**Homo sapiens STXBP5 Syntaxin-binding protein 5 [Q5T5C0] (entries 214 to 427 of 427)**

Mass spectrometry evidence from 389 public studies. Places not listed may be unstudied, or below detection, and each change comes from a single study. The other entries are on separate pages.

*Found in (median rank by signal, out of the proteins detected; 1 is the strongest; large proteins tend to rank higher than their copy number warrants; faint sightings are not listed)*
  blood outgrowth endothelial cells  rank 4800 of 8300 (1 study)
  leukemic stem/progenitor cells  rank 4700 of 7800 (1 study)
  SKM-1 cells  rank 4100 of 6000 (1 study)
  cardiac endothelial cells  rank 4900 of 8400 (1 study)
  kidney endothelial cells  rank 4900 of 8500 (1 study)
  medulloblastoma  rank 4800 of 8200 (1 study)
  lung  rank 5300 of 9800 (2 studies, 4100 to 6400)
  jejunal mucosa  rank 4300 of 6400 (1 study)
  MCF7 cells  rank 4700 of 7800 (4 studies, 3200 to 5800)
  Ishikawa cells  rank 4400 of 6800 (1 study)
  MM.1S cells  rank 4500 of 7100 (2 studies, 3700 to 5300)
  HEK293T cells  rank 4900 of 8300 (6 studies, 2100 to 6000)
  SH-SY5Y cells  rank 5000 of 8900 (6 studies, 4600 to 6400)
  medulloblastoma tumor  rank 4900 of 8300 (1 study)
  Jurkat cells  rank 4700 of 7700 (5 studies, 2800 to 4900)
  LNCaP cells  rank 4400 of 6700 (3 studies, 2200 to 4500)
  BT-20 cells  rank 4800 of 8100 (1 study)
  H1299 cells  rank 4700 of 7500 (2 studies, 4300 to 5000)
  HEK293 cells  rank 4900 of 8200 (12 studies, middle half 4300 to 5500)
  NCI-H292 cells  rank 4200 of 6000 (1 study)
  jejunal enterocytes  rank 4200 of 6200 (1 study)
  U1 cells (Homo sapiens with Human immunodeficiency virus 1)  rank 4400 of 6400 (1 study)
  A549 cells  rank 4900 of 8100 (5 studies, 4500 to 5700)
  Merkel cell carcinoma xenograft tumor (Homo sapiens with Mus musculus)  rank 5600 of 11000 (1 study)
  RKO cells  rank 4600 of 7300 (1 study)
  prostate cancer organoids  rank 4600 of 7100 (1 study)
  SNU-C5 cells (Homo sapiens with Escherichia coli)  rank 5300 of 9100 (1 study)
  prostate cancer cells  rank 5400 of 9600 (1 study)
  Huh7 cells (Homo sapiens with MERS coronavirus)  rank 4600 of 6900 (1 study)
  HUVEC  rank 5100 of 8500 (3 studies, 4000 to 5400)
  brain endothelial cells  rank 5200 of 8500 (1 study)
  urothelial cells (Homo sapiens with BK polyomavirus)  rank 4900 of 7500 (1 study)
  urothelial cells  rank 5000 of 7500 (1 study)
  VCaP cells  rank 4800 of 7100 (1 study)
  SNU-C5 cells  rank 5100 of 8000 (1 study)
  aortic endothelial cells  rank 5400 of 8600 (1 study)
  DLD-1 cells  rank 5600 of 9300 (2 studies, 4900 to 6300)
  U-87 MG cells  rank 5200 of 7900 (2 studies, 4800 to 5600)
  HT-1080 cells  rank 5500 of 8500 (2 studies, 5100 to 5800)
  MDA-MB-231 cells  rank 5700 of 9300 (5 studies, 2700 to 6200)
  iPSC-derived dopaminergic neurons  rank 5500 of 8800 (1 study)
  1BR3-hTERT cells  rank 5100 of 7400 (1 study)
  HaCaT cells  rank 5700 of 9000 (2 studies, 5500 to 5800)
  NCI-H1975 cells  rank 5400 of 7900 (1 study)
  NCI-H929 cells  rank 5600 of 8500 (1 study)
  Flp-In T-REx 293 cells  rank 5600 of 8300 (1 study)
  SW1463 cells  rank 5800 of 8600 (1 study)
  PSN1 cells  rank 6000 of 8900 (1 study)
  HT-29 cells  rank 6200 of 9400 (2 studies, 6000 to 6400)
  embryonic stem cells  rank 6000 of 8900 (1 study)

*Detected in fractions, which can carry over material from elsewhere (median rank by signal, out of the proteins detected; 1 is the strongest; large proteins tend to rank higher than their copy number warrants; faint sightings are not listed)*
  angular gyrus, sarkosyl-insoluble fraction  rank 450 of 7500 (1 study)
  blood plasma, extracellular vesicles  rank 290 of 2200 (4 studies, 100 to 750)
  blood serum, depleted of abundant proteins  rank 190 of 860 (2 studies, 80 to 300)
  A549 cells, late endosomes (Homo sapiens with Influenza A virus)  rank 940 of 7200 (1 study)
  brain white matter, myelin  rank 750 of 4600 (1 study)
  angular gyrus, Sarkosyl-soluble fraction  rank 710 of 4000 (1 study)
  A549 cells, early endosomes (Homo sapiens with Influenza A virus)  rank 1000 of 7400 (1 study)
  MEG-01 cells, secretome  rank 580 of 2300 (1 study)
  seminal plasma, extracellular vesicles  rank 630 of 2200 (1 study)
  neuroblastoma xenograft, plasma membrane  rank 1200 of 4400 (1 study)
  foreskin fibroblasts, cytoplasm  rank 1700 of 5900 (1 study)

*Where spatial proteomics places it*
  cytosol, including cytoskeleton  HCC827 cells
  cytosol  NCI-H2009 cells

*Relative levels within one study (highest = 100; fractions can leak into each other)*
  thyroid cancer cells 100, pleura cancer cell lines 72, autonomic ganglia cancer cell lines 68, prostate cancer cell lines 61, down to ovary cancer cell lines 35
  BT-549 cells 100, SK-BR-3 cells 94, MCF7 cells 88, HCC70 cells 72, down to HCC1569 cells 43
  HCC38 cells 100, HCC1419 cells 65, HCC1143 cells 54, MCF7 cells 53, down to T47D cells 32
  BT-549 cells 100, MDA-MB-453 cells 56, MDA-MB-231 cells 51, SUM185PE cells 49, down to HCC1937 cells 42
  foreskin fibroblasts 100, induced pluripotent stem cells 14, embryoid bodies 5
  foreskin fibroblasts 100, embryonic stem cells 25, embryoid bodies 21
  foreskin fibroblasts 100, embryonic stem cells 29, embryoid bodies 27
  UT-7 cells 100, MM6 cells 68, Mono-Mac-6 cells 47, SET-2 cells 41, down to SD-1 cells 2
  TALL-104 cells 100, PEER cells 90, CCRF-CEM cells 78, COG-LL-317 cells 77, down to 380 cells 10
  TT cells 100, SU.86.86 cells 17, COR-L24 cells 12, KYSE-270 cells 1
  SK-N-AS cells 100, CAL-33 cells 59, HEK293T cells 53, Jurkat cells 33
  SNU-182 cells 100, SNU-387 cells 81, PLC/PRF/5 cells 58, Huh7 cells 40, down to PH5CH hepatocytes 9
  K562 cells 100, NCI-H1975 cells 38, SK-MEL-2 cells 38, MCF7 cells 30, down to NCI-H2030 cells 11
  PANC-1 cells 100, MIA PaCa-2 cells 90, AsPC-1 cells 37, SW1990 cells 20, down to HPAC cells 7
  SNU-182 cells 100, SNU-387 cells 81, PLC/PRF/5 cells 58, Huh7 cells 41, down to PH5CH-LTm cells 7

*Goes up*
  adrenal gland tissue from children | adrenocortical tumour vs normal adrenal tissue | 1.9x (n=32)
  human Calu-3 cells | SARS-CoV-2 infection (24 h) vs mock | 1.3x (n=3)
  human Calu-3 lung adenocarcinoma cells | alpha variant SARS-CoV-2 (7 days) vs not infected | 1.3x (n=3)
  differentiated epithelial cells of human colon organoids grown in vitro vs stem cells of human colon organoids grown in vitro | differentiated cells vs stem cells | 1.6x (n=3)
  colorectal carcinoma tissue vs colorectal adenoma tissue | colorectal cancer vs adenoma | 1.7x (n=30)
  10-week cortical organoids differentiated from human induced pluripotent stem cells vs human induced pluripotent stem cells (UCLiOO017-A-1 line) | cortical organoids (IDMA medium) vs undifferentiated iPSCs | quantified only in IDMA organoid (n=3)
  10-week cortical organoids differentiated from human induced pluripotent stem cells vs human induced pluripotent stem cells (UCLiOO017-A-1 line) | cortical organoids (BrainPhys medium) vs undifferentiated iPSCs | quantified only in BrainPhys organoid (n=3)
  human H460 lung cancer cells | TM9SF2 knockdown vs non-targeting shRNA control | 1.5x (n=3)
  human HCCLM3 hepatocellular carcinoma cells | TGFB1 (10 ng/mL, 48 h) vs untreated | 2x (n=3)
  human HEK293 cells | ATP5F1B knockout vs wild type | 1.5x (n=3)
  CD34-positive hematopoietic stem cells from mobilized peripheral blood of healthy donors, expanded in vitro | 14 days on 2D polystyrene vs day 0 | 1.6x (n=4)
  CD34-positive hematopoietic stem cells from mobilized peripheral blood of healthy donors, expanded in vitro | 14 days on 3D PDMS scaffolds vs day 0 | 1.7x (n=4)
  human HL-60 acute myeloid leukemia cells | venetoclax-azacitidine resistant subline vs parental | 1.6x (n=4)
  human hiPSC-derived Ngn2-induced neurons vs human hiPSCs | Ngn2-induced neurons (18 days) vs hiPSCs | 38x (n=2)
  H9 human embryonic stem cells differentiating into induced neurons by NGN2 induction | day 1 vs day 0 of neuronal differentiation | 1.5x (n=2)
  human iPSC-derived cells carrying doxycycline-inducible NGN2, cultured feeder-free | day 7 of neuronal induction vs undifferentiated iPSCs | 8.1x (n=3)
  human iPSC-derived cells carrying doxycycline-inducible NGN2, cultured feeder-free | day 14 of neuronal induction vs undifferentiated iPSCs | 7.1x (n=3)
  human induced pluripotent stem cells differentiated into keratinocytes in culture | day 17 of differentiation vs day 0 | 5.5x (n=5)
  human KOLF2.1J iPSCs differentiated into neurons in culture | day 7 of neuronal differentiation vs undifferentiated iPSCs | 2.7x (n=5)
  human KOLF2.1J iPSCs differentiated into neurons in culture | day 10 of neuronal differentiation vs undifferentiated iPSCs | 4.2x (n=5)
  human KOLF2.1J iPSCs differentiated into neurons in culture | day 14 of neuronal differentiation vs undifferentiated iPSCs | 6.5x (n=5)
  human KOLF2.1J iPSCs differentiated into neurons in culture | day 21 of neuronal differentiation vs undifferentiated iPSCs | 8.2x (n=5)
  human KOLF2.1J iPSCs differentiated into neurons in culture | day 28 of neuronal differentiation vs undifferentiated iPSCs | 9.1x (n=5)
  human jejunal enteroids derived from adult stem cells | basal-out suspension culture vs Matrigel culture, both in differentiation medium for 6 days | 2.5x (n=4)
  human jejunal enteroids derived from adult stem cells | apical-out suspension culture vs Matrigel culture, both in differentiation medium for 6 days | 3.9x (n=4)
  human LNCaP cells grown in charcoal-stripped serum medium | 10 nM R1881 vs ethanol vehicle | 2.3x (n=3)
  human MCF10A cells | TGF-β1 (10 days) vs untreated | 1.8x (n=2)
  human MCF7 breast cancer cells | long-term estrogen-deprived (LTED) cells in their own estrogen-free medium vs parental cells in normal medium | 1.8x (n=3)
  human MCF7 breast cancer cells | long-term estrogen deprivation vs parental regular medium | 2.1x (n=3)
  extracellular vesicles secreted by human MOLM-14 acute myeloid leukemia cells | 100 nM crenolanib vs DMSO control | 1.5x (n=3)
  extracellular vesicles secreted by human MOLM-14 acute myeloid leukemia cells | 10 nM crenolanib plus 50 nM HPI-1 vs DMSO control | 1.3x (n=3)
  primary human myotubes differentiated in culture from skeletal muscle myoblasts in serum-free medium | IGF1 supplementation vs none, day 9 of differentiation | 2.4x (n=4)
  human PANC-1 pancreatic cancer cells | RMC-7977 (168 h) vs DMSO | 1.5x (n=3)
  pancreatic cells differentiated in vitro from human embryonic stem cell line HUES8 | day 59 duct-like organoids vs day 13 pancreatic progenitors | 3.3x (n=3)
  intact dorsal forebrain-enriched telencephalic organoids grown from human H9 embryonic stem cells | day 90 vs day 60 | 1.6x (n=3)
  human U-2 OS osteosarcoma cells | CPSF6 knockdown vs non-silencing control, both at 37 °C | quantified only in CPSF6 KD 37 °C (n=4)
  tissue-engineered human veins | reconditioning with whole blood vs decellularized | 1.6x (n=15)

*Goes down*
  human 22Rv1 prostate cancer cells vs human RWPE-1 benign prostate epithelial cells | 22Rv1 prostate cancer cells vs benign RWPE-1 cells, both in MEM | 1.6x (n=3)
  primary B cells isolated from human peripheral blood and cultured | EBV infection (4 days) vs uninfected | 1.6x (n=3)
  primary B cells isolated from human peripheral blood and cultured | EBV infection (7 days) vs uninfected | 1.5x (n=3)
  primary B cells isolated from human peripheral blood and cultured | EBV infection (14 days) vs uninfected | 1.5x (n=3)
  extracellular vesicles isolated from the interstitium of human colon tissue | colon tumour vs non-tumour mucosa | 1.9x (n=10)
  embryoid bodies differentiated from human hi12 iPSCs vs human hi12 induced pluripotent stem cells | embryoid bodies vs iPSCs | 2.6x (n=3)
  frontal cortex tissue homogenates from human donors | cerebral amyloid angiopathy vs non-demented controls (Braak 0-3) | 1.6x (n=5)
  human HEK293T cells | MG132 vs DMSO in complete medium | 1.8x (n=4)
  human HFF-1 foreskin fibroblasts | HCMV infection (72 h) vs mock, in wild-type cells | 1.5x (n=4)
  proliferative early-passage human IMR90 lung fibroblasts | DMAG-17 (3 days) vs untreated | 1.7x (n=3)
  H9 human embryonic stem cells differentiating into induced neurons by NGN2 induction | day 4 vs day 0 of neuronal differentiation | 1.3x (n=2)
  H9 human embryonic stem cells differentiating into induced neurons by NGN2 induction | day 6 vs day 0 of neuronal differentiation | 1.6x (n=2)
  H9 human embryonic stem cells differentiating into induced neurons by NGN2 induction | day 8 vs day 0 of neuronal differentiation | 1.5x (n=2)
  human induced pluripotent stem cells 201B7 vs human dermal fibroblasts HDF1388 in culture | iPSC 201B7 vs parental dermal fibroblasts | quantified only in Fibroblasts (n=3)
  laser-microdissected inner epidermis (excluding stratum corneum) of human skin biopsies | lesional psoriasis skin vs healthy control skin | 1.6x (n=8)
  lysosomes isolated by Lyso-IP from human K562 CRISPRi cells (total lysosomal extract) | ATP6V1E1 knockdown vs non-targeting control | 1.5x (n=3)
  human K562 cells stably transduced with a lentiviral vector | LIN28A overexpression vs empty vector | 1.3x (n=3)
  membrane proteins from human lung adenocarcinoma cell lines | CL1-5 cell line vs CL1-0 cell line | quantified only in CL1-0 (n=3)
  human MDA-MB-231 triple-negative breast cancer cells | cisplatin-resistant vs cisplatin-sensitive | 2.2x (n=3)
  primary human myotubes differentiated in culture from skeletal muscle myoblasts in serum-free medium | day 10 vs day 1 of differentiation, without IGF1 | 3.3x (n=4)
  primary human myotubes differentiated in culture from skeletal muscle myoblasts in serum-free medium | day 10 vs day 1 of differentiation, with IGF1 | 3.2x (n=4)
  human RPE1 cells arrested in G1 with palbociclib | enlarged cells vs contact-inhibited cells, both in palbociclib for 6 days | 1.4x (n=3)

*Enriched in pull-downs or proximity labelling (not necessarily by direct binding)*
  streptavidin pull-downs from human 16HBE bronchial epithelial cells | CAR-BirA BioID vs control construct | quantified only in CAR-BirA (n=4)
  PhastID proximity-labeling streptavidin pull-downs from human A549 cells | KRAS G12C PhastID pull-down vs no-bait control | 14x (n=3)
  PhastID proximity-labeling streptavidin pull-downs from human A549 cells | KRAS G12D PhastID pull-down vs no-bait control | 9x (n=3)
  PhastID proximity-labeling streptavidin pull-downs from human A549 cells | KRAS G12V PhastID pull-down vs no-bait control | 8.7x (n=3)
  GFP-nanobody pull-downs from human endothelial cells expressing mEGFP-tagged proteins | mEGFP-STXBP5 VAMP-like domain pull-down vs mEGFP alone | 2300x (n=3)
  GFP-nanobody pull-downs from human endothelial cells expressing mEGFP-tagged proteins | mEGFP-STXBP5 wild-type pull-down vs mEGFP alone | 11000x (n=3)
  GFP-nanobody pull-downs from human endothelial cells expressing mEGFP-tagged proteins | mEGFP-STXBP5 lacking VAMP-like domain pull-down vs mEGFP alone | 19000x (n=2)
  streptavidin pull-downs of biotinylated proteins from human HEK293 DPP9 knockout Flp-In T-REx cells | HA-miniTurboID-DPP9 S730A pull-down vs cells without bait, both with thapsigargin | quantified only in mTB-DPP9 S730A bait (n=2)
  streptavidin pull-downs of biotinylated proteins from human Flp-In T-REx 293 cells expressing TurboID fusions | TurboID-TMEM192 vs cytosolic TurboID-NES, both after starvation and replenishment | quantified only in TMEM192 replenished (n=3)
  NeutrAvidin pull-downs of biotinylated proteins from human HEK293T cells expressing mitochondria-targeted BioID2 fusions | active ARL5B (Q70L) bait vs BioID2 alone | 3.3x (n=3)
  streptavidin pull-downs of APEX2-biotinylated proteins from human HEK293T cells | late endosome/lysosome APEX2 (LAMTOR1) vs cytosolic APEX2 (NES) | 6.1x (n=3)
  streptavidin pull-downs of biotinylated proteins from human Jurkat T cells | Kv1.3-TurboID fusion pull-down vs non-TurboID control pull-down | quantified only in Kv1.3-TurboID (n=3)
  anti-GFP pull-downs from human MCF-7 cells overexpressing GFP-tagged proteins vs anti-GFP pull-downs from human MCF-7 cells overexpressing GFP | GFP-TSPN6 pull-down vs GFP alone | quantified only in GFP-TSPN6 (n=4)
  streptavidin pull-downs of cell-surface proximity-labelled human MEL562 melanoma cells | TLR7 probe vs IgG control | 6.3x (n=3)

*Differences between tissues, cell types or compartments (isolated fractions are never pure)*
  Homo sapiens | primary adipocytes vs stromal vascular fraction | 1.6x lower (n=7)
  extracellular vesicles isolated by density gradient from postmortem brain tissue of individuals with Alzheimer's disease | density fraction 4 (endo-lysosomal-enriched EVs) vs fraction 1 (plasma membrane-enriched EVs) | 1.7x higher (n=8)
  extracellular vesicles isolated by density gradient from postmortem brain tissue of individuals with Alzheimer's disease | density fraction 7 (mitochondria-enriched EVs) vs fraction 4 (endo-lysosomal-enriched EVs) | 1.6x lower (n=8)
  cortical brain tissue of healthy adult humans | isolated cerebral vessels vs bulk cortical tissue | 4x lower (n=4)
  Homo sapiens | fibroblasts vs iPSCs | 7.1x higher (n=3)
  Homo sapiens | foreskin fibroblasts vs H9 embryonic stem cells | 4.1x higher (n=3)
  Homo sapiens | foreskin fibroblasts vs HS980 embryonic stem cells | 3.5x higher (n=3)
  Homo sapiens | islets vs exocrine tissue, non-pregnant | 3x higher (n=6)
  Homo sapiens | skull vs pelvis | 1.9x higher (n=15)
  Homo sapiens | skull vs vertebra | 1.8x higher (n=15)
  laser-microdissected formalin-fixed post-mortem human brain tissue | white matter vs cortex in control brain | 3.3x lower (n=3)

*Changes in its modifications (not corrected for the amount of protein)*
  S1058 phosphorylation (Q5T5C0): human cardiac myocytes (HCM) in culture | 10% serum (10 min) vs untreated | 2.5x higher (n=4)
  S1131 phosphorylation (Q5T5C0): human cardiac myocytes (HCM) in culture | 10% serum (10 min) vs untreated | 1.6x higher (n=4)
  S1131 phosphorylation (Q5T5C0): human ML-1 cells | 10% serum (10 min) vs untreated | 24x higher (n=4)
  S1131 phosphorylation (Q5T5C0): human RPE1 epithelial cells | DYRK1B-SFB overexpression (doxycycline, 36 h) vs DYRK1B control line | 1.9x higher (n=2)
  S137 phosphorylation (Q5T5C0): human OVCAR-8 ovarian cancer cells | brigatinib (2.5 µM, 24 h) vs untreated | 2.2x lower (n=3)
  S692 phosphorylation (Q5T5C0): human 59M ovarian cancer cells | CT45 siRNA vs control siRNA, carboplatin | quantified only in siCtrl carboplatin (n=4)
  S692 phosphorylation (Q5T5C0): human HaCaT cells | 10% serum (10 min) vs untreated | 3x higher (n=4)
  S692 phosphorylation (Q5T5C0): human PANC-1 pancreatic carcinoma cells | vvDD-IL2 vaccinia virus infection vs mock | 1.6x lower (n=4)
  S692 phosphorylation (Q5T5C0): differentiated human SGBS adipocytes at day 12 vs human SGBS preadipocytes | differentiated adipocytes (solvent) vs preadipocytes | 2.9x higher (n=4)
  S719 and/or S723 phosphorylation (Q5T5C0): human PANC-1 pancreatic carcinoma cells | vvDD-IL2 vaccinia virus infection vs mock | 1.6x lower (n=4)
  S723 phosphorylation (Q5T5C0): human U251 glioblastoma cells | 10 µM L41 (72 h) vs untreated | 2.5x higher (n=4)
  S759 phosphorylation (Q5T5C0): human DLD-1 cells | 10% serum (10 min) vs untreated | 1.7x higher (n=4)
  S759 phosphorylation (Q5T5C0): left ventricle myocardium of adult humans | advanced heart failure vs non-failing control | 2.5x lower (n=8)
  S759 phosphorylation (Q5T5C0): human HMEC-1 microvascular endothelial cells | calcium ionophore-derived EVs (30 min) vs PBS | 1.9x lower (n=3)
  S759 phosphorylation (Q5T5C0): human Jurkat T cells | activation for 6 h vs unstimulated | 1.6x lower (n=3)
  S759 phosphorylation (Q5T5C0): human MIA PaCa-2 cells | 10% serum (10 min) vs untreated | 1.6x higher (n=4)
  S759 phosphorylation (Q5T5C0): human OVCAR5 ovarian cancer cells | cisplatin for 24 h vs untreated, V5-CT45 cells | 2.8x lower (n=4)
  S759 phosphorylation (Q5T5C0): human PANC-1 pancreatic carcinoma cells | vvDD-IL2 vaccinia virus infection vs mock | 1.4x lower (n=4)
  S759 phosphorylation (Q5T5C0): differentiated human SGBS adipocytes at day 12 vs human SGBS preadipocytes | differentiated adipocytes (solvent) vs preadipocytes | 2.2x lower (n=4)
  S759 phosphorylation (Q5T5C0): human SW-480 colorectal adenocarcinoma cells | LB-100 (4 µM, 12 h) vs untreated | 1.6x higher (n=4)
  S780 phosphorylation (Q5T5C0): human skin-derived mast cells cultured from skin | SCF (8 min) vs untreated | 3.4x lower (n=3)
  S780 phosphorylation (Q5T5C0): human skin-derived mast cells cultured from skin | SCF (30 min) vs untreated | 5.2x lower (n=3)
  S780 phosphorylation (Q5T5C0): human skin-derived mast cells cultured from foreskin tissue | SCF (8 min) vs untreated | 3.4x lower (n=3)
  S780 phosphorylation (Q5T5C0): human skin-derived mast cells cultured from foreskin tissue | SCF (30 min) vs untreated | 5.2x lower (n=3)
  S781 phosphorylation (Q5T5C0): human 59M ovarian cancer cells | CT45 siRNA vs control siRNA, carboplatin | 2.2x higher (n=4)
  S782 phosphorylation (Q5T5C0): human 59M ovarian cancer cells | CT45 siRNA vs control siRNA, untreated | 1.9x higher (n=4)
  S782 phosphorylation (Q5T5C0): human 59M ovarian cancer cells | CT45 siRNA vs control siRNA, carboplatin | 1.7x higher (n=4)
  S782 phosphorylation (Q5T5C0): washed blood platelets from healthy adult volunteers | CRP-XL (10 µg/ml, 5 min) vs resting | 1.7x lower (n=5)
  S782 phosphorylation (Q5T5C0): human OVCAR5 ovarian cancer cells | cisplatin for 24 h vs untreated, V5-CT45 cells | 1.6x higher (n=4)
  S782 phosphorylation (Q5T5C0): human SW837 colorectal cancer cells | MRTX1257 (72 h) vs DMSO | 1.8x higher (n=4)
  S782 and/or T784 phosphorylation (Q5T5C0): differentiated human SGBS adipocytes at day 12 | 2 µM rosiglitazone vs solvent control | 3x lower (n=4)
  S782 and/or T784 phosphorylation (Q5T5C0): differentiated human SGBS adipocytes at day 12 vs human SGBS preadipocytes | differentiated adipocytes (solvent) vs preadipocytes | 2.3x lower (n=4)
  S785 phosphorylation (Q5T5C0): human 59M ovarian cancer cells | CT45 siRNA vs control siRNA, untreated | 1.8x higher (n=4)
  S785 phosphorylation (Q5T5C0): human 59M ovarian cancer cells | CT45 siRNA vs control siRNA, carboplatin | 1.8x higher (n=4)
  S785 phosphorylation (Q5T5C0): washed blood platelets from healthy adult volunteers | CRP-XL (10 µg/ml, 5 min) vs resting | 1.4x lower (n=5)
  S785 phosphorylation (Q5T5C0): human retinal pigment epithelial cells | okadaic acid vs untreated | 1.5x lower (n=3)
  S785 phosphorylation (Q5T5C0): differentiated human SGBS adipocytes at day 12 | 2 µM rosiglitazone vs solvent control | 3x lower (n=4)
  S785 phosphorylation (Q5T5C0): differentiated human SGBS adipocytes at day 12 vs human SGBS preadipocytes | differentiated adipocytes (solvent) vs preadipocytes | 2.3x lower (n=4)
  S785 phosphorylation (Q5T5C0): human skin-derived mast cells cultured from skin | SCF (8 min) vs untreated | 2.3x higher (n=3)
  S900 phosphorylation (Q5T5C0): human ML-1 cells | 10% serum (10 min) vs untreated | 3x higher (n=4)
  S902 phosphorylation (Q5T5C0): human MIA PaCa-2 cells | 10% serum (10 min) vs untreated | 54x lower (n=4)
  S902 phosphorylation (Q5T5C0): human ML-1 cells | 10% serum (10 min) vs untreated | 13x lower (n=4)
  S902 phosphorylation (Q5T5C0): human skin-derived mast cells cultured from skin | SCF (8 min) vs untreated | 1.6x higher (n=3)
  S902 phosphorylation (Q5T5C0): human skin-derived mast cells cultured from skin | SCF (30 min) vs untreated | 1.8x higher (n=3)
  S902 phosphorylation (Q5T5C0): human skin-derived mast cells cultured from foreskin tissue | SCF (8 min) vs untreated | 1.6x higher (n=3)
  S902 phosphorylation (Q5T5C0): human skin-derived mast cells cultured from foreskin tissue | SCF (30 min) vs untreated | 1.8x higher (n=3)
  S905 phosphorylation (Q5T5C0): human PANC-1 pancreatic carcinoma cells | vvDD-IL2 vaccinia virus infection vs mock | 1.5x higher (n=4)
  T762 phosphorylation (Q5T5C0): human SW837 colorectal cancer cells | MRTX1257 (72 h) vs DMSO | 1.3x higher (n=4)
  T784 phosphorylation (Q5T5C0): human 59M ovarian cancer cells | CT45 siRNA vs control siRNA, untreated | 2.9x higher (n=4)
  T784 phosphorylation (Q5T5C0): washed blood platelets from healthy adult volunteers | CRP-XL (10 µg/ml, 5 min) vs resting | 1.4x lower (n=5)
  T784 phosphorylation (Q5T5C0): human retinal pigment epithelial cells | okadaic acid vs untreated | 1.5x lower (n=3)
  Y935 phosphorylation (Q5T5C0): human ML-1 cells | 10% serum (10 min) vs untreated | 2.7x higher (n=4)